Sus scrofa RBM12 RNA binding motif protein 12 [I3LLW0]

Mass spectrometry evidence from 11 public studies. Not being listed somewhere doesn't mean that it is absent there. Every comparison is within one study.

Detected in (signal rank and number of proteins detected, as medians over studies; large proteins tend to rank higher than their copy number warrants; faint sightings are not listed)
granulosa cells — no. 340 of 4300 (1 study)
proximal colon — no. 890 of 3500 (1 study)
distal colon — no. 1100 of 3200 (1 study)
peripheral blood mononuclear cells — no. 1400 of 2800 (1 study)
longissimus dorsi muscle — no. 2000 of 5100 (1 study)
cecum — no. 1800 of 3500 (1 study)
stomach pylorus — no. 1700 of 3000 (1 study)
lung — no. 2200 of 4200 (2 studies, 1600 to 2700)
airway leukocytes — no. 1700 of 2400 (1 study)
pancreas — no. 2900 of 6500 (2 studies, 2700 to 3100)
pancreatic ductal organoids — no. 3300 of 8300 (1 study)
caudate nucleus — no. 2800 of 5100 (1 study)
anterior pituitary cells — no. 3200 of 6400 (1 study)

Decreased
6 months vs 0 months old, large-body Lijiang pigs — longissimus dorsi muscle of large-body Lijiang pigs — 2× (n=3)
6 months vs 0 months old, small-body Lijiang pigs — longissimus dorsi muscle of small-body Lijiang pigs — 1.8× (n=3)